== Thiosulfate sulfurtransferase YgaP (ygaP), Escherichia coli ==

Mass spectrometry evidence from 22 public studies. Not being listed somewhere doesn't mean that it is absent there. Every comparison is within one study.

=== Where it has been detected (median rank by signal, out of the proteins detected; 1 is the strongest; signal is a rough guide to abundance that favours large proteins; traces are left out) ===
• cultured cells [rank 1200 of 2200 (15 studies, middle half 1000 to 1500)]
• cultured cells (Escherichia coli with Escherichia virus T7) [rank 1600 of 2700 (1 study)]

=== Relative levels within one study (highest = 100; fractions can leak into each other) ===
• fractions of cultured cells: membrane vesicles, gradient fraction 4 100, membrane vesicles, gradient fraction 5 88, membrane vesicles, gradient fraction 3 84, membranes 69, down to membrane vesicles 32
• fractions of cultured cells: Tris/Triton X-100-soluble fraction 100

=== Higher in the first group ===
• Escherichia coli MG1655 cultures | CP4-57 prophage deletion vs wild type, mid-log in LB | 1.9x (n=3)
• Escherichia coli MG1655 cultures | ssrA deletion vs wild type, mid-log in LB | 2.1x (n=3)
• Escherichia coli K-12 cells | editing-deficient IleRS vs wild-type IleRS, both with clpB deletion and norvaline added | 1.8x (n=4)
• Escherichia coli W3110 Δrha cells carrying a rhamnose-inducible expression vector, grown in LB | periplasmic hGH production (DsbA signal peptide) vs empty vector | quantified only in DsbA-hGH (n=3)
• Escherichia coli K-12 MG1655 cells grown in MOPS glucose minimal medium | aerobic vs anaerobic growth, wild type | 1.7x (n=3)

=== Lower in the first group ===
• Escherichia coli K-12 MG1655 cells grown in Gutnick minimal medium and nitrogen-starved for 24 h | hfq deletion vs wild type | 1.7x (n=3)
• Escherichia coli BW25113 cells grown in M9 minimal medium | glucose plus casamino acids vs glucose only, argR deletion | quantified only in argR glucose (n=3)

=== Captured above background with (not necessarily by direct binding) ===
• avidin pull-downs from Escherichia coli K12 cells | XP probe pull-down vs DMSO without probe | quantified only in XP probe (n=4)

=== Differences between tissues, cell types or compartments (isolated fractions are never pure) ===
• Escherichia coli K-12 MG1655 cells grown in LB to early stationary phase | Tris/Triton X-100-soluble fraction vs Tris-soluble fraction | quantified only in Triton-soluble (n=3)